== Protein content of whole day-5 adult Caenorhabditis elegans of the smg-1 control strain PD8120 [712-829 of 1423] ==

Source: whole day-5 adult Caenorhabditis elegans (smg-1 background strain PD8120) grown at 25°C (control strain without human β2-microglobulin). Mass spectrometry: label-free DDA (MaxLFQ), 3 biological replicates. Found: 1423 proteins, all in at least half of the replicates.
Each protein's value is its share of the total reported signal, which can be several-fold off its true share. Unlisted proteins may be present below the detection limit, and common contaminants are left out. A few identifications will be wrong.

{"rank": 712, "gene": "alh-12", "protein": "Aldehyde dehydrogenase domain-containing protein", "share (%)": 0.025, "found in": "3/3"}
{"rank": 713, "gene": "T22D1.3", "protein": "Inosine-5'-monophosphate dehydrogenase", "share (%)": 0.025, "found in": "3/3"}
{"rank": 714, "gene": "bcf-1", "protein": "Bacterial colonization factor", "share (%)": 0.025, "found in": "3/3"}
{"rank": 715, "gene": "gln-3", "protein": "Glutamine synthetase", "share (%)": 0.025, "found in": "3/3"}
{"rank": 716, "gene": "CELE_F46H5.7", "protein": "AMPK1_CBM domain-containing protein", "share (%)": 0.025, "found in": "3/3"}
{"rank": 717, "gene": "ndua-2", "protein": "NADH dehydrogenase [ubiquinone] 1 alpha subcomplex subunit 2", "share (%)": 0.025, "found in": "3/3"}
{"rank": 718, "gene": "mua-6", "protein": "Intermediate filament protein ifa-2", "share (%)": 0.025, "found in": "3/3"}
{"rank": 719, "gene": "sec-23", "protein": "Protein transport protein SEC23", "share (%)": 0.025, "found in": "3/3"}
{"rank": 720, "gene": "adsl-1", "protein": "Adenylosuccinate lyase", "share (%)": 0.025, "found in": "3/3"}
{"rank": 721, "gene": "ecps-1", "protein": "Proteasome component Ecm29 N-terminal domain-containing protein", "share (%)": 0.024, "found in": "3/3"}
{"rank": 722, "gene": "ttr-5", "protein": "Transthyretin-like protein 5", "share (%)": 0.024, "found in": "3/3"}
{"rank": 723, "gene": "cpz-1", "protein": "Cathepsin Z-1", "share (%)": 0.024, "found in": "3/3"}
{"rank": 724, "gene": "CELE_T02H6.11", "protein": "Cytochrome b-c1 complex subunit 7", "share (%)": 0.024, "found in": "3/3"}
{"rank": 725, "gene": "nlt-1", "protein": "Non-specific lipid-transfer protein-like 1", "share (%)": 0.024, "found in": "3/3"}
{"rank": 726, "gene": "ufd-1", "protein": "Ubiquitin fusion degradation protein 1 homolog", "share (%)": 0.024, "found in": "3/3"}
{"rank": 727, "gene": "Y45F10C.4", "protein": "UPF0375 protein Y45F10C.4", "share (%)": 0.024, "found in": "3/3"}
{"rank": 728, "gene": "map-2", "protein": "Methionine aminopeptidase 2", "share (%)": 0.024, "found in": "3/3"}
{"rank": 729, "gene": "cal-5", "protein": "EF-hand domain-containing protein", "share (%)": 0.024, "found in": "3/3"}
{"rank": 730, "gene": "iff-2", "protein": "Eukaryotic translation initiation factor 5A-2", "share (%)": 0.024, "found in": "3/3"}
{"rank": 731, "gene": "tpp-2", "protein": "Tripeptidyl-peptidase 2", "share (%)": 0.024, "found in": "3/3"}
{"rank": 732, "gene": "CELE_Y37D8A.19", "protein": "Secreted protein", "share (%)": 0.024, "found in": "3/3"}
{"rank": 733, "gene": "lars-1", "protein": "Leucine--tRNA ligase", "share (%)": 0.024, "found in": "3/3"}
{"rank": 734, "gene": "mig-6", "protein": "Papilin", "share (%)": 0.024, "found in": "3/3"}
{"rank": 735, "gene": "CELE_ZK1058.9", "protein": "Uncharacterized protein", "share (%)": 0.024, "found in": "3/3"}
{"rank": 736, "gene": "CELE_T14G8.3", "protein": "Hypoxia up-regulated protein 1", "share (%)": 0.024, "found in": "3/3"}
{"rank": 737, "gene": "hmg-1.1", "protein": "HMG box domain-containing protein", "share (%)": 0.024, "found in": "3/3"}
{"rank": 738, "gene": "pars-1", "protein": "proline--tRNA ligase", "share (%)": 0.024, "found in": "3/3"}
{"rank": 739, "gene": "pqn-52", "protein": "DUF1080 domain-containing protein", "share (%)": 0.024, "found in": "3/3"}
{"rank": 740, "gene": "ifa-1", "protein": "Intermediate filament protein ifa-1", "share (%)": 0.024, "found in": "3/3"}
{"rank": 741, "gene": "lro-1", "protein": "Lysosome-Related Organelle protein", "share (%)": 0.024, "found in": "3/3"}
{"rank": 742, "gene": "vha-19", "protein": "V-type proton ATPase subunit S1", "share (%)": 0.024, "found in": "3/3"}
{"rank": 743, "gene": "rpn-12", "protein": "26S proteasome non-ATPase regulatory subunit 8", "share (%)": 0.024, "found in": "3/3"}
{"rank": 744, "gene": "let-754", "protein": "Adenylate kinase", "share (%)": 0.024, "found in": "3/3"}
{"rank": 745, "gene": "spt-16", "protein": "FACT complex subunit spt-16", "share (%)": 0.023, "found in": "3/3"}
{"rank": 746, "gene": "C44B7.5", "protein": "Uncharacterized protein C44B7.5", "share (%)": 0.023, "found in": "3/3"}
{"rank": 747, "gene": "ifg-1", "protein": "MIF4G domain-containing protein", "share (%)": 0.023, "found in": "3/3"}
{"rank": 748, "gene": "nex-3", "protein": "Annexin", "share (%)": 0.023, "found in": "3/3"}
{"rank": 749, "gene": "ima-2", "protein": "Importin subunit alpha-2", "share (%)": 0.023, "found in": "3/3"}
{"rank": 750, "gene": "ttr-24", "protein": "TransThyretin-Related family domain", "share (%)": 0.023, "found in": "3/3"}
{"rank": 751, "gene": "isw-1", "protein": "Chromatin-remodeling complex ATPase chain isw-1", "share (%)": 0.023, "found in": "2/3"}
{"rank": 752, "gene": "nit-1", "protein": "CN hydrolase domain-containing protein", "share (%)": 0.023, "found in": "3/3"}
{"rank": 753, "gene": "imph-1", "protein": "K Homology domain-containing protein", "share (%)": 0.023, "found in": "3/3"}
{"rank": 754, "gene": "ran-4", "protein": "Probable nuclear transport factor 2", "share (%)": 0.023, "found in": "3/3"}
{"rank": 755, "gene": "sec-61.b", "protein": "Protein transport protein Sec61 subunit beta", "share (%)": 0.023, "found in": "3/3"}
{"rank": 756, "gene": "plp-1", "protein": "Transcriptional activator plp-1", "share (%)": 0.023, "found in": "3/3"}
{"rank": 757, "gene": "C18B2.5", "protein": "G domain-containing protein", "share (%)": 0.023, "found in": "3/3"}
{"rank": 758, "gene": "dhs-9", "protein": "Dehydrogenase/reductase SDR family member 1", "share (%)": 0.023, "found in": "3/3"}
{"rank": 759, "gene": "tln-1", "protein": "FERM domain-containing protein", "share (%)": 0.023, "found in": "3/3"}
{"rank": 760, "gene": "tofu-6", "protein": "Embryonic developmental protein tofu-6", "share (%)": 0.023, "found in": "2/3"}
{"rank": 761, "gene": "acs-4", "protein": "long-chain-fatty-acid--CoA ligase", "share (%)": 0.023, "found in": "3/3"}
{"rank": 762, "gene": "eif-2gamma", "protein": "protein-synthesizing GTPase", "share (%)": 0.023, "found in": "3/3"}
{"rank": 763, "gene": "aagr-3", "protein": "Glucosidase II subunit alpha", "share (%)": 0.023, "found in": "3/3"}
{"rank": 764, "gene": "CELE_F55B11.3", "protein": "DUF19 domain-containing protein", "share (%)": 0.023, "found in": "3/3"}
{"rank": 765, "gene": "CELE_M57.2", "protein": "Geranylgeranyl transferase type-2 subunit alpha", "share (%)": 0.023, "found in": "3/3"}
{"rank": 766, "gene": "CELE_T04A8.7", "protein": "1,4-alpha-glucan branching enzyme", "share (%)": 0.022, "found in": "3/3"}
{"rank": 767, "gene": "goa-1", "protein": "Guanine nucleotide-binding protein G(o) subunit alpha", "share (%)": 0.022, "found in": "3/3"}
{"rank": 768, "gene": "CELE_T23E7.2", "protein": "Aggrecan core protein", "share (%)": 0.022, "found in": "3/3"}
{"rank": 769, "gene": "ostb-1", "protein": "Dolichyl-diphosphooligosaccharide--protein glycosyltransferase 48 kDa subunit", "share (%)": 0.022, "found in": "3/3"}
{"rank": 770, "gene": "hmg-12", "protein": "High mobility group protein hmg-12", "share (%)": 0.022, "found in": "3/3"}
{"rank": 771, "gene": "eif-3.I", "protein": "Eukaryotic translation initiation factor 3 subunit I", "share (%)": 0.022, "found in": "3/3"}
{"rank": 772, "gene": "mmaa-1", "protein": "Methylmalonic aciduria type A homolog, mitochondrial", "share (%)": 0.022, "found in": "3/3"}
{"rank": 773, "gene": "CELE_T09B4.8", "protein": "Alanine--glyoxylate aminotransferase 2, mitochondrial", "share (%)": 0.022, "found in": "3/3"}
{"rank": 774, "gene": "ndua-7", "protein": "NADH dehydrogenase [ubiquinone] 1 alpha subcomplex subunit 7", "share (%)": 0.022, "found in": "3/3"}
{"rank": 775, "gene": "F33H2.3", "protein": "Acidic leucine-rich nuclear phosphoprotein 32-related protein 1", "share (%)": 0.022, "found in": "3/3"}
{"rank": 776, "gene": "gmps-1", "protein": "Probable GMP synthase [glutamine-hydrolyzing]", "share (%)": 0.022, "found in": "3/3"}
{"rank": 777, "gene": "unc-44", "protein": "AO66 ankyrin", "share (%)": 0.022, "found in": "3/3"}
{"rank": 778, "gene": "ads-1", "protein": "Alkyldihydroxyacetonephosphate synthase", "share (%)": 0.022, "found in": "3/3"}
{"rank": 779, "gene": "nola-3", "protein": "Putative H/ACA ribonucleoprotein complex subunit 3", "share (%)": 0.022, "found in": "3/3"}
{"rank": 780, "gene": "ttr-59", "protein": "Transthyretin-like family protein", "share (%)": 0.022, "found in": "3/3"}
{"rank": 781, "gene": "let-711", "protein": "CCR4-NOT transcription complex subunit let-711", "share (%)": 0.022, "found in": "3/3"}
{"rank": 782, "gene": "pbs-5", "protein": "Proteasome subunit pbs-5", "share (%)": 0.022, "found in": "3/3"}
{"rank": 783, "gene": "hmg-11", "protein": "HMG", "share (%)": 0.021, "found in": "3/3"}
{"rank": 784, "gene": "CELE_K12C11.1", "protein": "Xaa-Pro dipeptidase", "share (%)": 0.021, "found in": "3/3"}
{"rank": 785, "gene": "ssb-1", "protein": "Lupus La protein", "share (%)": 0.021, "found in": "3/3"}
{"rank": 786, "gene": "tag-225", "protein": "Putative metalloproteinase inhibitor tag-225", "share (%)": 0.021, "found in": "3/3"}
{"rank": 787, "gene": "larp-1", "protein": "La-related protein 1", "share (%)": 0.021, "found in": "3/3"}
{"rank": 788, "gene": "aly-3", "protein": "Chromatin target of PRMT1 protein C-terminal domain-containing protein", "share (%)": 0.021, "found in": "3/3"}
{"rank": 789, "gene": "dpy-18", "protein": "Prolyl 4-hydroxylase subunit alpha-1", "share (%)": 0.021, "found in": "3/3"}
{"rank": 790, "gene": "pqn-59", "protein": "Prion-like (glutamine/asparagine-rich) domain bearing protein pqn-59", "share (%)": 0.021, "found in": "3/3"}
{"rank": 791, "gene": "ctc-2", "protein": "Cytochrome c oxidase subunit 2", "share (%)": 0.021, "found in": "3/3"}
{"rank": 792, "gene": "CELE_F44E7.4", "protein": "Insulin-degrading enzyme", "share (%)": 0.021, "found in": "3/3"}
{"rank": 793, "gene": "rad-23", "protein": "UV excision repair protein RAD23", "share (%)": 0.021, "found in": "3/3"}
{"rank": 794, "gene": "sup-26", "protein": "RRM domain-containing protein", "share (%)": 0.021, "found in": "3/3"}
{"rank": 795, "gene": "gst-7", "protein": "Probable glutathione S-transferase 7", "share (%)": 0.021, "found in": "3/3"}
{"rank": 796, "gene": "yop-1", "protein": "Receptor expression-enhancing protein", "share (%)": 0.021, "found in": "3/3"}
{"rank": 797, "gene": "arx-1", "protein": "Actin-related protein 3", "share (%)": 0.021, "found in": "3/3"}
{"rank": 798, "gene": "haly-1", "protein": "Histidine ammonia-lyase", "share (%)": 0.021, "found in": "3/3"}
{"rank": 799, "gene": "asna-1", "protein": "ATPase asna-1", "share (%)": 0.021, "found in": "3/3"}
{"rank": 800, "gene": "msra-1", "protein": "peptide-methionine (S)-S-oxide reductase", "share (%)": 0.021, "found in": "3/3"}
{"rank": 801, "gene": "smo-1", "protein": "Small ubiquitin-related modifier", "share (%)": 0.021, "found in": "3/3"}
{"rank": 802, "gene": "Y57G11C.3", "protein": "Putative 6-phosphogluconolactonase", "share (%)": 0.02, "found in": "3/3"}
{"rank": 803, "gene": "gcn-1", "protein": "TOG domain-containing protein", "share (%)": 0.02, "found in": "3/3"}
{"rank": 804, "gene": "ubh-4", "protein": "Ubiquitin carboxyl-terminal hydrolase ubh-4", "share (%)": 0.02, "found in": "3/3"}
{"rank": 805, "gene": "snu-13", "protein": "Small nuclear ribonucleoprotein associated homolog 13", "share (%)": 0.02, "found in": "3/3"}
{"rank": 806, "gene": "abce-1", "protein": "ABC transporter, class E", "share (%)": 0.02, "found in": "3/3"}
{"rank": 807, "gene": "lec-3", "protein": "32 kDa beta-galactoside-binding lectin lec-3", "share (%)": 0.02, "found in": "3/3"}
{"rank": 808, "gene": "rpn-7", "protein": "26S proteasome non-ATPase regulatory subunit 6", "share (%)": 0.02, "found in": "3/3"}
{"rank": 809, "gene": "srp-2", "protein": "Serpin domain-containing protein", "share (%)": 0.02, "found in": "3/3"}
{"rank": 810, "gene": "haf-4", "protein": "ABC-type antigen peptide transporter", "share (%)": 0.02, "found in": "3/3"}
{"rank": 811, "gene": "cysl-3", "protein": "Cysteine synthase 3", "share (%)": 0.02, "found in": "3/3"}
{"rank": 812, "gene": "snr-1", "protein": "Small nuclear ribonucleoprotein Sm D3", "share (%)": 0.02, "found in": "3/3"}
{"rank": 813, "gene": "K11H3.3", "protein": "Putative tricarboxylate transport protein, mitochondrial", "share (%)": 0.02, "found in": "3/3"}
{"rank": 814, "gene": "attf-2", "protein": "AT hook Transcription Factor family", "share (%)": 0.02, "found in": "3/3"}
{"rank": 815, "gene": "bre-1/gmd-2", "protein": "GDP-mannose 4,6 dehydratase 1", "share (%)": 0.02, "found in": "3/3"}
{"rank": 816, "gene": "acl-14", "protein": "Phospholipid/glycerol acyltransferase domain-containing protein", "share (%)": 0.02, "found in": "3/3"}
{"rank": 817, "gene": "eif-3.D", "protein": "Eukaryotic translation initiation factor 3 subunit D", "share (%)": 0.02, "found in": "3/3"}
{"rank": 818, "gene": "CELE_F42A10.5", "protein": "Protein CDV3 homolog", "share (%)": 0.02, "found in": "3/3"}
{"rank": 819, "gene": "maph-1.1", "protein": "Microtubule-associated protein homolog maph-1.1", "share (%)": 0.02, "found in": "3/3"}
{"rank": 820, "gene": "eif-4a3", "protein": "RNA helicase", "share (%)": 0.02, "found in": "3/3"}
{"rank": 821, "gene": "CELE_R13H4.2", "protein": "Uncharacterized protein", "share (%)": 0.02, "found in": "3/3"}
{"rank": 822, "gene": "unc-116", "protein": "Kinesin heavy chain", "share (%)": 0.02, "found in": "3/3"}
{"rank": 823, "gene": "tag-18", "protein": "Uncharacterized protein", "share (%)": 0.019, "found in": "3/3"}
{"rank": 824, "gene": "rpn-13", "protein": "Proteasomal ubiquitin receptor ADRM1 homolog", "share (%)": 0.019, "found in": "3/3"}
{"rank": 825, "gene": "ogdh-2", "protein": "Probable 2-oxoadipate dehydrogenase complex component E1 homolog", "share (%)": 0.019, "found in": "3/3"}
{"rank": 826, "gene": "unc-85/asfl-1", "protein": "Probable histone chaperone asf-1", "share (%)": 0.019, "found in": "3/3"}
{"rank": 827, "gene": "CELE_T21H3.1", "protein": "Fungal lipase-type domain-containing protein", "share (%)": 0.019, "found in": "3/3"}
{"rank": 828, "gene": "top-2", "protein": "DNA topoisomerase 2 top-2", "share (%)": 0.019, "found in": "3/3"}
{"rank": 829, "gene": "cox-5A", "protein": "Cytochrome c oxidase subunit 5A, mitochondrial", "share (%)": 0.019, "found in": "3/3"}